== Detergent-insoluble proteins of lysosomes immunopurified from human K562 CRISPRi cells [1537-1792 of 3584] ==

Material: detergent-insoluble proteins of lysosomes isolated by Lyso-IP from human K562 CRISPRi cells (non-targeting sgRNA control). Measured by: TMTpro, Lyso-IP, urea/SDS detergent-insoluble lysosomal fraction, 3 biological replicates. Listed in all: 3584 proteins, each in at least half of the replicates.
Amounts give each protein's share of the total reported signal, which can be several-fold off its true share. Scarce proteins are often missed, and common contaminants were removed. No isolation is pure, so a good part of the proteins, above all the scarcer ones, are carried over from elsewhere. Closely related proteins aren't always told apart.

Rank	Gene	Protein id	Abundance (ppm)	Detected in	Annotated in
1537	RFC4	P35249	100	3/3	nucleus
1538	LRRFIP2	Q9Y608	100	3/3	
1539	DTYMK	P23919	100	3/3	
1540	SRSF5	Q13243	100	3/3	nucleus
1541	HSD17B12	Q53GQ0	100	3/3	endoplasmic reticulum
1542	EXOC2	Q96KP1	100	3/3	midbody and midbody ring
1543	LIN7C	Q9NUP9	100	3/3	cell membrane and basolateral cell membrane
1544	TRIP10	Q15642	100	3/3	cytoplasm and cytoskeleton
1545	HBS1L	Q9Y450	100	3/3	cytoplasm
1546	SIPA1	Q96FS4	100	3/3	nucleus and cytoplasm
1547	GDI1	P31150	100	3/3	cytoplasm and Golgi
1548	SNRPD2	P62316	100	3/3	cytoplasm and cytosol
1549	NECAP2	Q9NVZ3	99	3/3	cytoplasmic vesicle and clathrin-coated vesicle membrane
1550	ACVR1	Q04771	99	3/3	membrane
1551	EIF5	P55010	99	3/3	cytoplasm
1552	CLASP1	Q7Z460	99	3/3	cytoplasm and cytoskeleton
1553	CD81	P60033	99	3/3	cell membrane and basolateral cell membrane
1554	RACGAP1	Q9H0H5	99	3/3	nucleus and cytoplasm
1555	VANGL1	Q8TAA9	99	3/3	cell membrane
1556	FEN1	P39748	99	3/3	nucleus and nucleolus
1557	TCOF1	Q13428	98	3/3	nucleus and nucleolus
1558	POLR2B	P30876	98	3/3	nucleus
1559	VPS16	Q9H269	98	3/3	late endosome membrane and lysosome
1560	FKBP3	Q00688	98	3/3	nucleus
1561	ATP5PO	P48047	98	3/3	mitochondrion
1562	CMAS	Q8NFW8	98	3/3	nucleus
1563	KCNH2	Q12809	98	3/3	cell membrane
1564	MON1B	Q7L1V2	98	3/3	
1565	PSMB1	P20618	98	3/3	cytoplasm and nucleus
1566	RPTOR	Q8N122	98	3/3	lysosome and cytoplasm
1567	SPRY4	Q9C004	97	3/3	cytoplasm and cell projection
1568	TAMM41	Q96BW9	97	3/3	mitochondrion
1569	TGFBR3	Q03167	97	3/3	cell membrane and secreted
1570	SRGN	P10124	97	3/3	cytoplasmic granule and cytolytic granule
1571	SSX2IP	Q9Y2D8	97	3/3	cell junction and adherens junction
1572	CHMP7	Q8WUX9	97	3/3	cytoplasm and nucleus
1573	MMAB	Q96EY8	97	3/3	mitochondrion
1574	RBBP7	Q16576	97	3/3	nucleus
1575	TXNDC5	Q8NBS9	97	3/3	endoplasmic reticulum
1576	OTUB1	Q96FW1	97	3/3	cytoplasm
1577	CYB5R3	P00387	96	3/3	endoplasmic reticulum and mitochondrion
1578	COX5A	P20674	96	3/3	mitochondrion
1579	COIL	P38432	96	3/3	nucleus and cajal body
1580	TMC6	Q7Z403	96	3/3	endoplasmic reticulum and Golgi
1581	UBA6	A0AVT1	96	3/3	
1582	MGAT1	P26572	96	3/3	Golgi and cytoplasm
1583	FAM120B	Q96EK7	96	3/3	nucleus
1584	GPATCH1	Q9BRR8	96	3/3	
1585	EXOC1	Q9NV70	96	3/3	midbody and midbody ring
1586	COPS2	P61201	95	3/3	cytoplasm and nucleus
1587	CLPP	Q16740	95	3/3	mitochondrion
1588	UBXN6	Q9BZV1	95	3/3	cytoplasm and cytosol
1589	TFG	Q92734	95	3/3	endoplasmic reticulum
1590	HOMER1	Q86YM7	95	3/3	cytoplasm and postsynaptic density
1591	ARL4A	P40617	95	3/3	cell membrane and cytoplasm
1592	NUDT19	A8MXV4	95	3/3	peroxisome
1593	NOSIP	Q9Y314	95	3/3	cytoplasm and nucleus
1594	ME2	P23368	94	3/3	mitochondrion
1595	PRMT3	O60678	94	3/3	cytoplasm and cytosol
1596	ARSK	Q6UWY0	94	3/3	secreted and lysosome
1597	ABCB10	Q9NRK6	94	3/3	mitochondrion
1598	PSMD14	O00487	94	3/3	
1599	MRPS5	P82675	94	3/3	mitochondrion
1600	ANP32B	Q92688	94	3/3	nucleus and cytoplasm
1601	SNRPD3	P62318	94	3/3	cytoplasm and cytosol
1602	PSMD4	P55036	94	3/3	
1603	MOB4	Q9Y3A3	93	3/3	cytoplasm and perinuclear region
1604	PRKCD	Q05655	93	3/3	cytoplasm and perinuclear region
1605	EIF4H	Q15056	93	3/3	cytoplasm and perinuclear region
1606	EIF2B3	Q9NR50	93	3/3	cytoplasm and cytosol
1607	DHX36	Q9H2U1	93	3/3	nucleus and cytoplasm
1608	STXBP5	Q5T5C0	93	3/3	cytoplasm and cell membrane
1609	DNAJC11	Q9NVH1	93	3/3	mitochondrion
1610	TBL2	Q9Y4P3	92	3/3	
1611	CSTB	P04080	92	3/3	cytoplasm and nucleus
1612	NAA10	P41227	92	3/3	cytoplasm and nucleus
1613	MIB1	Q86YT6	92	3/3	cytoplasm and cytoskeleton
1614	UBE4A	Q14139	92	3/3	cytoplasm
1615	DNAJC2	Q99543	92	3/3	nucleus and cytoplasm
1616	LTN1	O94822	92	3/3	cytoplasm and cytosol
1617	DOCK7	Q96N67	92	3/3	cell projection and axon
1618	PRKACA	P17612	92	3/3	cytoplasm and cell membrane
1619	ANTXR2	P58335	92	3/3	cell membrane and endoplasmic reticulum
1620	TFAM	Q00059	92	3/3	mitochondrion
1621	GOLGA3	Q08378	92	3/3	cytoplasm and Golgi
1622	GOSR1	O95249	92	3/3	Golgi
1623	MIA2	Q96PC5	91	3/3	endoplasmic reticulum
1624	ZDHHC13	Q8IUH4	91	3/3	Golgi and cytoplasmic vesicle membrane
1625	MRPS2	Q9Y399	91	3/3	mitochondrion
1626	VAMP4	O75379	91	3/3	Golgi
1627	AP1S1	P61966	91	3/3	Golgi and cytoplasmic vesicle membrane
1628	VAMP1	P23763	91	2/3	cytoplasmic vesicle and secretory vesicle
1629	SF3B4	Q15427	91	3/3	nucleus
1630	SLC12A4	Q9UP95	91	3/3	cell membrane
1631	ATP5PB	P24539	91	3/3	mitochondrion
1632	CSNK2A3	Q8NEV1	90	3/3	
1633	FDPS	P14324	90	3/3	cytoplasm
1634	WDR81	Q562E7	90	3/3	early endosome membrane and late endosome membrane
1635	SLC38A2	Q96QD8	90	3/3	cell membrane
1636	SRSF7	Q16629	90	3/3	nucleus and cytoplasm
1637	BOLA2	Q9H3K6	90	3/3	cytoplasm and nucleus
1638	AUP1	Q9Y679	90	3/3	endoplasmic reticulum and lipid droplet
1639	ACTR2	P61160	89	3/3	cytoplasm and cytoskeleton
1640	ATP5PF	P18859	89	3/3	mitochondrion
1641	SMARCC1	Q92922	89	3/3	nucleus and cytoplasm
1642	CDC16	Q13042	89	3/3	cytoplasm and cytoskeleton
1643	CAND1	Q86VP6	89	3/3	cytoplasm and nucleus
1644	TMEM259	Q4ZIN3	89	3/3	endoplasmic reticulum
1645	TUBB1	Q9H4B7	89	3/3	cytoplasm and cytoskeleton
1646	PAK2	Q13177	89	3/3	cytoplasm and nucleus
1647	BCAS2	O75934	88	3/3	nucleus and nucleolus
1648	CRTAP	O75718	88	3/3	secreted and extracellular space
1649	SEC23B	Q15437	88	3/3	cytoplasmic vesicle and copii-coated vesicle membrane
1650	PSMA8	Q8TAA3	88	3/3	nucleus
1651	VPS26A	O75436	88	3/3	cytoplasm and endosome membrane
1652	WDR48	Q8TAF3	88	3/3	nucleus and cytoplasm
1653	PDCD6	O75340	88	3/3	endoplasmic reticulum and cytoplasmic vesicle
1654	ZMPSTE24	O75844	88	3/3	endoplasmic reticulum and nucleus
1655	AKAP11	Q9UKA4	88	3/3	cytoplasm and cytoskeleton
1656	AIP	O00170	88	3/3	cytoplasm
1657	MARCHF3	Q86UD3	88	3/3	cytoplasmic vesicle membrane and early endosome membrane
1658	HMGB2	P26583	88	2/3	nucleus and chromosome
1659	SELENOF	O60613	87	3/3	endoplasmic reticulum
1660	MFF	Q9GZY8	87	3/3	mitochondrion and peroxisome
1661	MAT2A	P31153	87	3/3	
1662	SF3B2	Q13435	87	3/3	nucleus
1663	CDK3	Q00526	87	3/3	
1664	ARFGAP1	Q8N6T3	87	3/3	cytoplasm and Golgi
1665	FAM114A2	Q9NRY5	87	3/3	
1666	ALDOC	P09972	87	3/3	
1667	CDC42BPB	Q9Y5S2	87	3/3	cytoplasm and cell membrane
1668	SNAP91	O60641	87	3/3	cell membrane and membrane
1669	NT5C3A	Q9H0P0	87	3/3	cytoplasm and endoplasmic reticulum
1670	PRRC1	Q96M27	86	3/3	Golgi and cytoplasm
1671	EIF4E	P06730	86	3/3	cytoplasm and p-body
1672	NUP160	Q12769	86	3/3	nucleus and nuclear pore complex
1673	SUCLA2	Q9P2R7	86	3/3	mitochondrion
1674	PLCB3	Q01970	86	3/3	cytoplasm and membrane
1675	GOSR2	O14653	85	3/3	Golgi and endoplasmic reticulum
1676	DDX46	Q7L014	85	3/3	nucleus and cajal body
1677	POLR1E	Q9GZS1	85	3/3	nucleus and nucleolus
1678	ADD1	P35611	85	3/3	cytoplasm and cytoskeleton
1679	ACTL6A	O96019	85	3/3	nucleus
1680	GABARAP	O95166	85	3/3	cytoplasmic vesicle and autophagosome membrane
1681	ACOT9	Q9Y305	85	3/3	mitochondrion
1682	RAP1B	P61224	85	2/3	cell membrane and cytoplasm
1683	MOGS	Q13724	85	3/3	endoplasmic reticulum
1684	TFR2	Q9UP52	84	3/3	cell membrane and cytoplasm
1685	BAG3	O95817	84	3/3	nucleus and cytoplasm
1686	BRIX1	Q8TDN6	84	3/3	nucleus and nucleolus
1687	PSMA2	P25787	84	3/3	cytoplasm and nucleus
1688	CBFB	Q13951	84	3/3	nucleus
1689	REXO2	Q9Y3B8	84	3/3	mitochondrion and cytoplasm
1690	EMC1	Q8N766	84	3/3	endoplasmic reticulum
1691	B3GNT2	Q9NY97	83	3/3	Golgi
1692	MGME1	Q9BQP7	83	3/3	mitochondrion
1693	MAN2A1	Q16706	83	3/3	Golgi
1694	SERPINB1	P30740	83	3/3	secreted and cytoplasm
1695	TJP2	Q9UDY2	83	3/3	cell junction and adherens junction
1696	PIGT	Q969N2	83	3/3	endoplasmic reticulum
1697	PAK1IP1	Q9NWT1	83	3/3	nucleus and nucleolus
1698	ANKFY1	Q9P2R3	83	3/3	cytoplasm and endosome membrane
1699	PCNT	O95613	83	3/3	cytoplasm and cytoskeleton
1700	SPTLC2	O15270	83	3/3	endoplasmic reticulum
1701	KIAA0319L	Q8IZA0	83	3/3	cytoplasmic granule membrane and Golgi
1702	MRPL46	Q9H2W6	83	3/3	mitochondrion
1703	DLG1	Q12959	83	3/3	cell membrane and basolateral cell membrane
1704	SCAMP1	O15126	83	3/3	Golgi and recycling endosome membrane
1705	PCYT1B	Q9Y5K3	83	3/3	cytoplasm and endoplasmic reticulum
1706	IL13RA1	P78552	83	3/3	membrane
1707	TMEM214	Q6NUQ4	83	3/3	endoplasmic reticulum
1708	UBQLN2	Q9UHD9	82	3/3	cytoplasm and nucleus
1709	PPP4C	P60510	82	3/3	cytoplasm and nucleus
1710	FAM120A	Q9NZB2	82	3/3	cytoplasm and cell membrane
1711	WIPI2	Q9Y4P8	82	3/3	preautophagosomal structure membrane
1712	ADGRE5	P48960	82	3/3	cell membrane and secreted
1713	KLC2	Q9H0B6	82	3/3	cytoplasm and cytoskeleton
1714	MRPL13	Q9BYD1	82	2/3	mitochondrion
1715	ODF2	Q5BJF6	82	3/3	cytoplasm and cytoskeleton
1716	FECH	P22830	82	3/3	mitochondrion
1717	RAB5B	P61020	82	3/3	cell membrane and early endosome membrane
1718	SMS	P52788	81	3/3	
1719	STX6	O43752	81	3/3	Golgi and recycling endosome membrane
1720	VPS52	Q8N1B4	81	3/3	Golgi and endosome membrane
1721	TRAPPC3	O43617	81	3/3	Golgi and endoplasmic reticulum
1722	GTPBP10	A4D1E9	81	3/3	nucleus and nucleolus
1723	MYO1C	O00159	81	3/3	cytoplasm and nucleus
1724	AVL9	Q8NBF6	81	3/3	recycling endosome and membrane
1725	ABCF3	Q9NUQ8	81	3/3	
1726	MRPL41	Q8IXM3	81	3/3	mitochondrion
1727	RRAGC	Q9HB90	80	2/3	cytoplasm and nucleus
1728	HSPG2	P98160	80	3/3	secreted and extracellular space
1729	NOP14	P78316	80	3/3	nucleus and nucleolus
1730	CPD	O75976	80	3/3	cell membrane
1731	CYFIP2	Q96F07	80	3/3	cytoplasm and nucleus
1732	PMPCB	O75439	80	3/3	mitochondrion
1733	CRLF3	Q8IUI8	80	3/3	cytoplasm
1734	DDX56	Q9NY93	79	3/3	nucleus and nucleolus
1735	FGFR4	P22455	79	3/3	cell membrane and endosome
1736	TMEM9B	Q9NQ34	79	3/3	lysosome and early endosome membrane
1737	PSIP1	O75475	79	3/3	nucleus
1738	EMC7	Q9NPA0	79	3/3	endoplasmic reticulum
1739	HDGF	P51858	79	3/3	nucleus and cytoplasm
1740	IPO8	O15397	79	3/3	cytoplasm and nucleus
1741	TPP2	P29144	79	3/3	cytoplasm and nucleus
1742	CISD2	Q8N5K1	78	2/3	endoplasmic reticulum and mitochondrion
1743	GOT2	P00505	78	3/3	mitochondrion and cell membrane
1744	UBE2K	P61086	78	3/3	cytoplasm
1745	STX8	Q9UNK0	78	3/3	membrane
1746	IRF3	Q14653	78	3/3	cytoplasm and nucleus
1747	DDX20	Q9UHI6	78	3/3	cytoplasm and nucleus
1748	GORASP2	Q9H8Y8	78	3/3	Golgi and endoplasmic reticulum
1749	FAM3C	Q92520	78	3/3	secreted and cytoplasmic vesicle
1750	GALNT4	Q8N4A0	78	3/3	Golgi
1751	SLC38A9	Q8NBW4	77	3/3	lysosome and late endosome membrane
1752	ABCD3	P28288	77	3/3	peroxisome
1753	TMEM109	Q9BVC6	77	3/3	nucleus and endoplasmic reticulum
1754	BTF3	P20290	77	3/3	cytoplasm and nucleus
1755	HDAC2	Q92769	77	3/3	nucleus and cytoplasm
1756	NCAPH	Q15003	77	3/3	nucleus and cytoplasm
1757	NDUFS7	O75251	77	3/3	mitochondrion
1758	FARSB	Q9NSD9	77	3/3	cytoplasm
1759	ALG1	Q9BT22	77	3/3	endoplasmic reticulum
1760	MTMR6	Q9Y217	77	3/3	cytoplasm and endoplasmic reticulum
1761	ACSL4	O60488	77	3/3	mitochondrion and peroxisome
1762	GNL3	Q9BVP2	76	3/3	nucleus and nucleolus
1763	LEMD2	Q8NC56	76	3/3	nucleus and cytoplasm
1764	TYMS	P04818	76	3/3	nucleus and cytoplasm
1765	ATP1A4	Q13733	76	3/3	cell membrane
1766	RPL26	P61254	76	3/3	cytoplasm
1767	SPOUT1	Q5T280	76	3/3	cytoplasm and cytoskeleton
1768	PPP1R9A	Q9ULJ8	76	3/3	cytoplasm and cytoskeleton
1769	COX7A2	P14406	76	2/3	mitochondrion
1770	THRAP3	Q9Y2W1	76	3/3	nucleus and nucleoplasm
1771	SLC25A5	P05141	76	3/3	mitochondrion and membrane
1772	CNNM3	Q8NE01	75	3/3	cell membrane
1773	MAN2B2	Q9Y2E5	75	3/3	secreted
1774	ATP13A1	Q9HD20	75	3/3	endoplasmic reticulum
1775	RPL35A	P18077	75	3/3	cytoplasm
1776	RNPS1	Q15287	75	3/3	nucleus and cytoplasm
1777	PTGES2	Q9H7Z7	75	3/3	Golgi and cytoplasm
1778	UQCRC1	P31930	75	3/3	mitochondrion
1779	PINX1	Q96BK5	75	3/3	nucleus and nucleolus
1780	TGM2	P21980	75	3/3	cytoplasm and cytosol
1781	TMBIM1	Q969X1	75	2/3	membrane and lysosome
1782	AURKA	O14965	75	3/3	cytoplasm and cytoskeleton
1783	HS2ST1	Q7LGA3	75	3/3	Golgi
1784	RAD23A	P54725	74	3/3	nucleus
1785	SEPTIN5	Q99719	74	3/3	cytoplasm and cytoskeleton
1786	ERVK3-1	B3KNS4	74	3/3	
1787	NDC1	Q9BTX1	74	3/3	nucleus and nuclear pore complex
1788	SRRT	Q9BXP5	74	3/3	nucleus and nucleoplasm
1789	FAM83A	Q86UY5	74	3/3	cytoplasm
1790	SLC39A14	Q15043	74	3/3	cell membrane and apical cell membrane
1791	TACO1	Q9BSH4	74	3/3	mitochondrion
1792	CLIP1	P30622	74	3/3	cytoplasm and cytoskeleton